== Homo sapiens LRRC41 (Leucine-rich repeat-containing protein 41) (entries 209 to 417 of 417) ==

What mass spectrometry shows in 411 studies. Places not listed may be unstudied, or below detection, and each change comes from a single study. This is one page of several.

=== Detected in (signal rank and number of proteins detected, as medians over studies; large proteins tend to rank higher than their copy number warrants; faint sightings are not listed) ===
• iPSC-derived endothelial cells — no. 4400 of 6700 (1 study)
• CD34+ hematopoietic stem/progenitor cells — no. 4500 of 7000 (1 study)
• organotypic epidermis — no. 4400 of 6700 (1 study)
• medulloblastoma — no. 4700 of 7700 (2 studies, 4100 to 5400)
• SKM-1 cells — no. 4200 of 6000 (1 study)
• pericytes (Homo sapiens with Severe acute respiratory syndrome coronavirus 2) — no. 4400 of 6500 (1 study)
• HT-29 cells — no. 4900 of 8300 (4 studies, 4400 to 5700)
• A549-hACE2 cells (Homo sapiens with Severe acute respiratory syndrome coronavirus 2) — no. 4500 of 6700 (1 study)
• SNU-C5 cells — no. 4900 of 8000 (1 study)
• LS1034 cells — no. 4800 of 7900 (1 study)
• iPSC-derived neural cells — no. 5000 of 8300 (1 study)
• HFF-1 cells — no. 4700 of 7200 (2 studies, 3600 to 5700)
• SW1990 cells — no. 4600 of 7000 (1 study)
• K029A cells — no. 4400 of 6300 (1 study)
• osteoblasts — no. 4700 of 7100 (1 study)
• CD4+ T cells — no. 4900 of 7700 (2 studies, 4800 to 4900)
• GSC456 glioblastoma stem cells — no. 4600 of 7000 (1 study)
• iPSC-derived macrophages — no. 5300 of 9100 (1 study)
• SW620 cells — no. 4600 of 6500 (1 study)
• H441 cells — no. 5000 of 7700 (2 studies, 4700 to 5200)
• osteosarcoma cells — no. 4700 of 7100 (1 study)
• MCF10A cells — no. 4800 of 7300 (4 studies, 3200 to 5300)
• dermal fibroblasts — no. 4800 of 7100 (2 studies, 4000 to 5500)
• DLD-1 cells — no. 5400 of 8900 (3 studies, 3600 to 5700)
• A431 cells — no. 5100 of 8000 (2 studies, 4700 to 5400)
• COR-L24 cells — no. 5200 of 8500 (1 study)
• placenta barrier model — no. 4800 of 7200 (1 study)
• KCNR cells — no. 5400 of 8700 (1 study)
• giant cell tumor of bone cells — no. 4800 of 7000 (1 study)
• skin organoid epidermis — no. 4900 of 7100 (1 study)
• mobilized peripheral blood CD34+ cells — no. 5300 of 8300 (1 study)
• prostate cancer cells — no. 5800 of 9600 (1 study)
• lymphoma cell lines — no. 5600 of 9100 (1 study)
• BLM cells — no. 5200 of 7700 (1 study)
• iPSC-derived neuronal cells — no. 5200 of 7600 (1 study)
• Mast97 cells — no. 5600 of 8700 (1 study)
• medulloblastoma tumor — no. 5500 of 8300 (1 study)
• NCI-H1975 cells — no. 5300 of 7900 (1 study)
• endothelial colony forming cells — no. 5600 of 8300 (1 study)
• HUVEC — no. 5900 of 8900 (2 studies, 5300 to 6400)
• liver endothelial cells — no. 5800 of 8400 (1 study)
• brain endothelial cells — no. 5800 of 8500 (1 study)
• aortic endothelial cells — no. 5900 of 8600 (1 study)
• U2OS cells — no. 6200 of 9300 (2 studies, 5600 to 6800)
• SW480 cells — no. 5900 of 8500 (1 study)
• PC-3 cells — no. 6200 of 9000 (1 study)

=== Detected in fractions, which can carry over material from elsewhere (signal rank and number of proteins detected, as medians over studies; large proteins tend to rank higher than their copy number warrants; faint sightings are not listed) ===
• glioblastoma cells, mitochondria-associated membranes — no. 1100 of 7500 (1 study)
• fibroblasts, nucleus (Homo sapiens with Murine respirovirus) — no. 1300 of 6600 (1 study)
• fibroblasts, nucleus — no. 1300 of 6600 (1 study)

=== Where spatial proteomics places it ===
• nucleus — U2OS cells, NCI-H1568 cells, NCI-H1975 cells, NCI-H2009 cells, liver, HEK293 cells, SGBS adipocytes, SGBS preadipocytes
• nucleosol — HCC827 cells, MCF7 cells, NCI-H322 cells

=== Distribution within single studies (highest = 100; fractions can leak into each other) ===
• upper aerodigestive tract cancer cell lines 100, soft tissue cancer cell lines 77, central nervous system cancer cell lines 76, kidney cancer cell lines 69, down to prostate cancer cell lines 43
• HCC1419 cells 100, MDA-MB-157 cells 84, CAL-51 cells 83, MCF7 cells 67, down to BT-20 cells 35
• 697 cells 100, SUP-B15 cells 88, ALL-PO cells 81, COG-LL-394h cells 76, down to NALM-6 cells 34
• KYSE-270 cells 100, TT cells 64, SU.86.86 cells 30, COR-L24 cells 11
• CAL-33 cells 100, SK-N-AS cells 61, HEK293T cells 48, Jurkat cells 13
• HCT116 cells 100, HEK293T cells 98, RPE1 cells 98, U2OS cells 37
• LPS141 cells 100, SK-MEL-2 cells 72, SK-MEL-147 cells 68, MCF7 cells 54, down to NCI-H2030 cells 13
• fractions of neural stem cells: nucleus 100, whole 45, cytosol 28

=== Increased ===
• CR-1-31-B (10 nM, 36 h) vs DMSO, in human A375 melanoma cells: 1.8× (n=4)
• NS1 G184R vs NS1 G184 virus (dsRNA-binding mutant, F103/M106 background), in human A549 cells: quantified only in dsRBD mutant FM G184R (n=6)
• EBV infection (2 days) vs uninfected, in primary B cells isolated from human peripheral blood and cultured: 1.3× (n=3)
• covalent PIN1 inhibitor CL41 vs DMSO, in cultured human cells: 1.3× (n=2)
• covalent PIN1 inhibitor CL71 vs DMSO, in cultured human cells: 1.5× (n=2)
• covalent PIN1 inhibitor CL74 vs DMSO, in cultured human cells: 1.4× (n=2)
• embryoid bodies vs iPSCs, in embryoid bodies differentiated from human hi12 iPSCs vs human hi12 induced pluripotent stem cells: 1.4× (n=3)
• toxic epidermal necrolysis vs healthy skin, in pan-cytokeratin-positive keratinocytes laser-microdissected from FFPE skin biopsies of people: 1.6× (n=5)
• doxycycline-induced EWSR1-FLI1 knockdown vs untreated, in human EW-22 Ewing sarcoma cells with doxycycline-inducible EWSR1-FLI1 shRNA: 1.6× (n=3)
• CSC-enriched spheroids in serum-free 3D culture vs adherent parental cells in serum-containing medium, in human HCT116 colorectal cancer cells: 1.9× (n=3)
• heat shock vs control, in crude chromatin fraction of human HEK293 cells: 2.9× (n=3)
• heat shock followed by recovery vs control, in crude chromatin fraction of human HEK293 cells: 2.7× (n=3)
• MLN4924 (2 µM, 6 h) vs DMSO, in human HEK293T cells: 1.7× (n=3)
• MLN4924 (2 µM, 24 h) vs DMSO, in human HEK293T cells: 2.5× (n=3)
• chronic heat stress 39 °C for 1 day vs 37 °C, wild type, in human HEK293T cells: 1.8× (n=3)
• MLN4924 vs DMSO in complete medium, in human HEK293T cells: 3.3× (n=4)
• MG132 vs DMSO in cysteine-free medium, in human HEK293T cells: 2.1× (n=4)
• MLN4924 vs DMSO in cysteine-free medium, in human HEK293T cells: 4.1× (n=4)
• MG132 (from 2 h after infection) vs no MG132, in vaccinia virus infection at 12 h, in human HFFF-TERT fibroblasts: 2.1× (n=3)
• elesclomol with CuCl2 vs vehicle (DMSO), in human HT-1080 fibrosarcoma cells: 1.3× (n=3)
• RSL3 vs vehicle (DMSO), in human HT-1080 fibrosarcoma cells: 1.3× (n=3)
• 8 uM Bortezomib (4 h) vs untreated, senescent cells, in human IMR90 lung fibroblasts: 1.6× (n=4)
• iPSC 201B7 vs parental dermal fibroblasts, in human induced pluripotent stem cells 201B7 vs human dermal fibroblasts HDF1388 in culture: 2.5× (n=3)
• day 17 of differentiation vs day 0, in human induced pluripotent stem cells differentiated into keratinocytes in culture: 2.2× (n=5)
• chronic BRAF-inhibitor resistant vs parental, both DMSO-treated, in human K029A melanoma cells: 1.5× (n=3)
• PUM2 siRNA vs non-targeting siRNA, in human KGN granulosa tumor cells: 1.9× (n=3)
• 5 uM brequinar (24 h) vs DMSO, in human PaTu-8988T pancreatic cancer cells: 1.5× (n=3)
• TBXT-inhibiting DARPin D4 vs control DARPin E3_5, both with non-targeting sgRNA, in human UM-Chor1 chordoma cells expressing Cas9: 1.6× (n=3)

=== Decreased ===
• 6 Gy irradiation (48 h) vs untreated, in PBRM1 knockout cells, in human 1BR3-hTERT immortalized fibroblasts: 1.6× (n=2)
• gemcitabine (20 nM, 24 h) vs untreated, in human A375 melanoma cells: 1.8× (n=3)
• riboflavin-deficient vs 1 µM riboflavin medium, 96 h, in human A375 melanoma cells: 1.8× (n=5)
• PR8 wild-type influenza A virus infection vs mock, in human A549 cells: 2× (n=6)
• PR8 virus with NS1 F103/M106 infection vs mock, in human A549 cells: 1.8× (n=6)
• SARS-CoV-2 infection (24 h) vs uninfected, in human A549-ACE2 cells: 1.5× (n=2)
• SARS-CoV-2 infection (24 h) vs mock, in human Calu-3 cells: 1.4× (n=3)
• polychromatophilic stage vs late basophilic stage, in FACS-sorted erythroid cells from in vitro differentiation of human CD34+ hematopoietic stem and progenitor cells: 1.6× (n=4)
• HSV-1 infection 36 h vs 0 h, in human gingival fibroblasts cultured in vitro: 1.9× (n=3)
• HSV-1 infection 48 h vs 0 h, in human gingival fibroblasts cultured in vitro: 2.1× (n=3)
• 5 µM FRB44 vs untreated, in patient-derived GNS166 glioma stem cells cultured as adherent neural stem cell cultures: 4.9× (n=4)
• 5 µM FRB56 vs untreated, in patient-derived GNS166 glioma stem cells cultured as adherent neural stem cell cultures: 6.7× (n=4)
• TGFB1 (10 ng/mL, 48 h) vs untreated, in human HCCLM3 hepatocellular carcinoma cells: 14× (n=3)
• BRG1 knockout after 8 months vs early time point, in human HCT116 colorectal cancer cells: 1.4× (n=2)
• CB039 (24 h) vs DMSO, in human HCT-116 colon cancer cells: 1.5× (n=4)
• indisulam (24 h) vs DMSO, in human HCT116 cells: 2.1× (n=6)
• MRPS27 knockout vs wild type, in human HEK293 cells: 2.3× (n=4)
• MRPS31 knockout vs wild type, in human HEK293 cells: 2.2× (n=4)
• BI03058451 (1 µM, 24 h) vs DMSO, in human HEK293 cells: 2.1× (n=3)
• cycloheximide (100 µg/ml, 24 h) vs DMSO, in human HEK293 cells: 2.6× (n=3)
• CC-885 (1 µM, 24 h) vs DMSO, in human HEK293 cells: 2× (n=3)
• hypoxia (1% O2, 1 week) vs normoxia (21% O2), in human HEK293 wild-type cells: 2.1× (n=3)
• FBXO31 D334N vs wild-type FBXO31, both induced with Shield-1 for 12 h, in FBXO31-knockout human HEK293T cells carrying Shield-1-inducible DD-FLAG-FBXO31: 1.5× (n=3)
• vaccinia virus 12 h vs 18 h mock, in human HFFF-TERT fibroblasts: 1.4× (n=3)
• vaccinia virus 18 h vs 18 h mock, in human HFFF-TERT fibroblasts: 1.6× (n=3)
• MVA infection with cytosine arabinoside (18 h) vs mock-infected, in human HFFF-TERT telomerase-immortalised foreskin fibroblasts: 1.5× (n=2)
• Inflachromene (5 days) vs untreated, in proliferative early-passage human IMR90 lung fibroblasts: 1.5× (n=3)
• DMAG-17 (3 days) vs untreated, in proliferative early-passage human IMR90 lung fibroblasts: 2.1× (n=3)
• day 4 vs day 0 of neuronal differentiation, in H9 human embryonic stem cells differentiating into induced neurons by NGN2 induction: 1.4× (n=2)
• day 6 vs day 0 of neuronal differentiation, in H9 human embryonic stem cells differentiating into induced neurons by NGN2 induction: 1.6× (n=2)
• day 8 vs day 0 of neuronal differentiation, in H9 human embryonic stem cells differentiating into induced neurons by NGN2 induction: 2.3× (n=2)
• day 10 vs day 0 of neuronal differentiation, in H9 human embryonic stem cells differentiating into induced neurons by NGN2 induction: 2.5× (n=2); this study has 2 more such comparisons
• 9 days of differentiation vs undifferentiated iPSCs, in human iPSC-derived NGN2-induced glial-free excitatory neurons (igNeurons) differentiated from iPSCs: 3600× (n=3)
• day 7 of neuronal induction vs undifferentiated iPSCs, in human iPSC-derived cells carrying doxycycline-inducible NGN2, cultured feeder-free: 1.8× (n=3)
• day 14 of neuronal induction vs undifferentiated iPSCs, in human iPSC-derived cells carrying doxycycline-inducible NGN2, cultured feeder-free: 1.6× (n=3)
• day 7 of neuronal differentiation vs undifferentiated iPSCs, in human KOLF2.1J iPSCs differentiated into neurons in culture: 1.6× (n=5)
• day 10 of neuronal differentiation vs undifferentiated iPSCs, in human KOLF2.1J iPSCs differentiated into neurons in culture: 1.7× (n=5)
• day 14 of neuronal differentiation vs undifferentiated iPSCs, in human KOLF2.1J iPSCs differentiated into neurons in culture: 2× (n=5)
• day 21 of neuronal differentiation vs undifferentiated iPSCs, in human KOLF2.1J iPSCs differentiated into neurons in culture: 1.8× (n=5)
• day 28 of neuronal differentiation vs undifferentiated iPSCs, in human KOLF2.1J iPSCs differentiated into neurons in culture: 1.7× (n=5)
• day 5 vs day 3 of doxycycline-induced NGN3 differentiation, in human NGN3-inducible iPSC-derived neurons (NGN3m line) differentiated in culture: 1.6× (n=3)
• day 15 of differentiation vs day 0, wild type, in human LUHMES cells differentiated towards neurons in culture: 2.8× (n=3)
• radioresistant vs parental (radiosensitive), in human MDA-MB-231 triple-negative breast cancer cells: 2.6× (n=3)
• PMA (96 h) vs untreated, in human MO3.13 oligodendroglial cell line: 1.7× (n=3)
• DNMT3L knockout vs wild type, in chromatin-enriched fraction of human H9 naive pluripotent stem cells: 2× (n=3)
• PC3 prostate cancer cells vs benign RWPE-1 cells, both in MEM, in human PC3 prostate cancer cells vs human RWPE-1 benign prostate epithelial cells: 1.5× (n=3)
• diclofenac (6 h) vs untreated, in primary human hepatocytes in culture: 1.9× (n=3)
• signet ring carcinoma cells vs non-cancerous epithelial cells, in laser-microdissected cells from formalin-fixed prostate tissue of a patient with signet ring cell carcinoma: 1.8× (n=3)
• day 8 vs day 0 of neuronal induction, 2D culture, in human ReNcell neural stem cells differentiated into neurons: 1.4× (n=2)
• day 18 vs day 0 of neuronal induction, 2D culture, in human ReNcell neural stem cells differentiated into neurons: 1.8× (n=2)
• differentiated vs undifferentiated, wild type, in human SH-SY5Y neuroblastoma cells: 1.9× (n=3)
• differentiation for 10 days vs undifferentiated, wild type, in human SH-SY5Y neuroblastoma cells: 2.6× (n=3)
• temozolomide for 3 days vs untreated, in human U251 glioblastoma cells under continuous temozolomide treatment: 1.7× (n=5)
• temozolomide for 6 days vs untreated, in human U251 glioblastoma cells under continuous temozolomide treatment: 2.6× (n=5)
• temozolomide for 10 days vs untreated, in human U251 glioblastoma cells under continuous temozolomide treatment: 1.7× (n=5)
• aging vs control, in human WI-38 fibroblast cells: 1.8×

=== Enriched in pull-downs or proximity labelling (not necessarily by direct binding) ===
• 3xFLAG-AMBRA1 pull-down vs 3xFLAG alone, both with pevonedistat, in anti-FLAG pull-downs from human CHLA-266 atypical teratoid rhabdoid tumor cells: quantified only in CHLA266 AMBRA1 inhibitor (n=5)
• ATP5A pull-down vs mitochondrial-targeted control, empty vector, DMSO, in streptavidin pull-downs of mitochondrial fractions from human cultured cells expressing TurboID (BF) fusions: 2.3× (n=3)
• BirA*-GR pull-down vs BirA* alone, both with dexamethasone, in BioID streptavidin pull-downs of BirA*-GR from human Flp-In T-REx 293 cells vs streptavidin pull-downs of BirA* control from human Flp-In T-REx 293 cells: 7.5× (n=2)
• anti-FLAG (FLAG-TCF7L1) pull-down vs IgG control, in chromatin immunoprecipitates from doxycycline-induced human H9-TCF7L1 embryonic stem cells: quantified only in FLAG-TCF7L1 (n=3)
• GFP-METTL9 pull-down vs GFP alone, in GFP-Trap pull-downs from human HEK-293 T-REx Flp-In cells: quantified only in GFP-METTL9 (n=3)
• SH-SZT2 pull-down (starved) vs SH-GFP pull-down, in anti-Strep pull-downs from human HEK293 Flp-In T-REx cells inducibly expressing SH-tagged bait: 25× (n=6)
• EGFP-MAST1 truncation mast27 pull-down vs EGFP alone, in GFP-Trap pull-downs from human HEK293 cells overexpressing EGFP-tagged constructs: 23× (n=3)
• EGFP-MAST1 truncation mast116 pull-down vs EGFP alone, in GFP-Trap pull-downs from human HEK293 cells overexpressing EGFP-tagged constructs: 28× (n=3)
• EGFP-MAST1 truncation mast168 pull-down vs EGFP alone, in GFP-Trap pull-downs from human HEK293 cells overexpressing EGFP-tagged constructs: 29× (n=3)
• APEX2-lamin A fusion vs free APEX2, in streptavidin pull-downs of biotinylated proteins from live human HEK293T cells expressing APEX2 constructs: 2.2× (n=4)
• SunTag-tagged PFN1 C71G vs untagged PFN1 C71G, in streptavidin pull-downs from methanol-fixed human HEK293T cells expressing profilin 1 variants, labelled in trans with antibody-APEX2: 2.3× (n=3)
• Flag-YTHDC1 pull-down vs empty vector pull-down, in anti-FLAG pull-downs from human HEK293T cells: quantified only in YTHDC1 WT (n=3)
• NUDT5 Y74F-3xFlag pull-down vs untagged control pull-down, in anti-FLAG pull-downs from human HEK293T cells: 3.4× (n=3, technical repeats)
• TurboID-TRIM52 pull-down vs TurboID-EGFP pull-down, both with epoxomicin, in streptavidin pull-downs of biotinylated proteins from human RKO cells expressing TurboID-TRIM52 vs streptavidin pull-downs of biotinylated proteins from human RKO cells expressing TurboID-EGFP: 3.3× (n=3)
• SUMO2/3 pull-down vs IgG control pull-down, vehicle-treated, in RIME chromatin pull-downs from human VCaP cells: quantified only in SUMO DMSO vehicle (n=3)

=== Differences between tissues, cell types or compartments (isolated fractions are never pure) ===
• nuclear fraction vs cytoplasmic fraction, in Homo sapiens HEK293F cells: 1.9× higher (n=4)
• nucleus vs whole cell input, in human neural stem cells: 2.2× higher (n=4)
• nucleus vs cytosol, in human neural stem cells: 3.5× higher (n=4)

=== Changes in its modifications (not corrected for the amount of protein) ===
• K375 acetylation (Q15345): MS-275 (3 µM, 24 h) vs untreated, in human HAP1 cells: 1.9× lower (n=3)
• K375 acetylation (Q15345): HDAC3 knockout with catalytically inactive HDAC3 vs wild type, in human HAP1 cells: 1.8× lower (n=3)
• S155 phosphorylation (Q15345): tamoxifen-resistant (TAMR) vs parental, both serum-starved and unstimulated, in human MCF7 breast cancer cells: 5.7× lower (n=3)
• S155 phosphorylation (Q15345): DYRK1A(WT)-SFB overexpression vs parental, in human RPE-1 retinal pigment epithelial cells: 5.4× lower (n=4)
• S155 phosphorylation (Q15345): kinase-dead DYRK1A(K188R)-SFB vs wild-type DYRK1A-SFB overexpression, in human RPE-1 retinal pigment epithelial cells: 6.7× higher (n=4)
• S276 phosphorylation (Q15345): 30 min anti-IgM stimulation vs unstimulated, both with DMSO solvent, in human BL-2 Burkitt lymphoma cells: 2.1× higher (n=2)
• S276 phosphorylation (Q15345): 10% serum (10 min) vs untreated, in human cardiac myocytes (HCM) in culture: 4× higher (n=4)
• S276 phosphorylation (Q15345): 10% serum (10 min) vs untreated, in human DLD-1 cells: 14× higher (n=4)
• S276 phosphorylation (Q15345): MRTX1257 (24 h) vs DMSO, in human NCI-H358 lung cancer cells: 1.9× lower (n=4)
• S276 phosphorylation (Q15345): 10% serum (10 min) vs untreated, in human HaCaT cells: 27× higher (n=4)
• S276 phosphorylation (Q15345): Salmonella infection (30 min) vs uninfected, in human HCT116 cells: 1.9× higher (n=3)
• S276 phosphorylation (Q15345): Salmonella infection for 2 h vs 30 min, in human HCT116 cells: 1.9× lower (n=3)
• S276 phosphorylation (Q15345): 10% serum (10 min) vs untreated, in human HepG2 cells: 4.8× higher (n=4)
• S276 phosphorylation (Q15345): EGF 5 nM (10 min) vs unstimulated in TAMR cells, in human MCF7 breast cancer cells: 26× higher (n=3)
• S276 phosphorylation (Q15345): MRTX1257 (24 h) vs DMSO, in human MIA PaCa-2 pancreatic cancer cells: 1.4× lower (n=4)
• S276 phosphorylation (Q15345): 10% serum (10 min) vs untreated, in human MIA PaCa-2 cells: 3.2× higher (n=4)
• S276 phosphorylation (Q15345): 10% serum (10 min) vs untreated, in human ML-1 cells: 2.8× higher (n=4)
• S276 phosphorylation (Q15345): okadaic acid vs untreated, in human retinal pigment epithelial cells: 1.3× higher (n=3)
• S276 phosphorylation (Q15345): kinase-dead DYRK1A(K188R)-SFB vs wild-type DYRK1A-SFB overexpression, in human RPE-1 retinal pigment epithelial cells: 1.8× higher (n=4)
• S276 phosphorylation (Q15345): SCF (8 min) vs untreated, in human skin-derived mast cells cultured from skin: quantified only in SCF 8 min (n=3)
• S276 phosphorylation (Q15345): additional 10% serum (10 min) vs untreated, in human SU-DHL-4 cells: 2.8× higher (n=4)
• S276 phosphorylation (Q15345): LB-100 (4 µM, 12 h) vs untreated, in human SW-480 colorectal adenocarcinoma cells: 3.6× higher (n=4)
• S276 phosphorylation (Q15345): trametinib (1 µM, 2 h) vs DMSO, in human WM239a melanoma cells stably expressing BRAF V600E: 11× lower (n=4)
• S281 phosphorylation (Q15345): okadaic acid vs untreated, in human retinal pigment epithelial cells: 1.8× higher (n=3)
• S286 phosphorylation (Q15345): 30 min anti-IgM stimulation vs unstimulated, both with DMSO solvent, in human BL-2 Burkitt lymphoma cells: 1.6× higher (n=2)
• S326 phosphorylation (Q15345): 30 min anti-IgM stimulation vs unstimulated, both with DMSO solvent, in human BL-2 Burkitt lymphoma cells: 1.7× higher (n=2)
• S326 phosphorylation (Q15345): 10% serum (10 min) vs untreated, in human BT-474 cells: 28× higher (n=4)
• S326 phosphorylation (Q15345): 10% serum (10 min) vs untreated, in human cardiac myocytes (HCM) in culture: 66× higher (n=4)
• S326 phosphorylation (Q15345): 10% serum (10 min) vs untreated, in human DLD-1 cells: 82× higher (n=4)
• S326 phosphorylation (Q15345): 10% serum (10 min) vs untreated, in human HepG2 cells: 6.9× higher (n=4)
• S326 phosphorylation (Q15345): 10% serum (10 min) vs untreated, in human ML-1 cells: 19× higher (n=4)
• S326 phosphorylation (Q15345): cisplatin for 24 h vs untreated, V5 control cells, in human OVCAR5 ovarian cancer cells: 3× higher (n=4)
• S326 phosphorylation (Q15345): cisplatin for 24 h vs untreated, V5-CT45 cells, in human OVCAR5 ovarian cancer cells: quantified only in CT45 cisplatin 24h (n=4)
• S326 phosphorylation (Q15345): okadaic acid vs untreated, in human retinal pigment epithelial cells: 1.5× higher (n=3)
• S326 and/or T327 phosphorylation (Q15345): SCF (8 min) vs untreated, in human skin-derived mast cells cultured from skin: quantified only in SCF 8 min (n=3)
• S326 and/or T327 phosphorylation (Q15345): SCF (30 min) vs untreated, in human skin-derived mast cells cultured from skin: quantified only in SCF 30 min (n=3)
• S326 and/or T327 phosphorylation (Q15345): SCF (8 min) vs untreated, in human skin-derived mast cells cultured from foreskin tissue: quantified only in SCF 8 min (n=3)
• S326 and/or T327 phosphorylation (Q15345): SCF (30 min) vs untreated, in human skin-derived mast cells cultured from foreskin tissue: quantified only in SCF 30 min (n=3)
• S357 phosphorylation (Q15345): 30 min anti-IgM stimulation vs unstimulated, both with DMSO solvent, in human BL-2 Burkitt lymphoma cells: 1.5× lower (n=2)
• S357 phosphorylation (Q15345): cisplatin for 24 h vs untreated, V5 control cells, in human OVCAR5 ovarian cancer cells: 2.6× higher (n=4)
• S357 phosphorylation (Q15345): cisplatin for 24 h vs untreated, V5-CT45 cells, in human OVCAR5 ovarian cancer cells: 2.6× higher (n=4)
• S357 phosphorylation (Q15345): MRTX1257 (72 h) vs DMSO, in human SW837 colorectal cancer cells: 1.4× lower (n=4)
• T327 phosphorylation (Q15345): 10% serum (10 min) vs untreated, in human BT-474 cells: 37× higher (n=4)
• T327 phosphorylation (Q15345): 10% serum (10 min) vs untreated, in human cardiac myocytes (HCM) in culture: 9.1× higher (n=4)
• T327 phosphorylation (Q15345): 10% serum (10 min) vs untreated, in human DLD-1 cells: 190× higher (n=4)
• T327 phosphorylation (Q15345): 10% serum (10 min) vs untreated, in human HaCaT cells: 31× higher (n=4)
• T327 phosphorylation (Q15345): 10% serum (10 min) vs untreated, in human ML-1 cells: 3× higher (n=4)
• T327 phosphorylation (Q15345): LB-100 (4 µM, 12 h) vs untreated, in human SW-480 colorectal adenocarcinoma cells: 3.2× higher (n=4)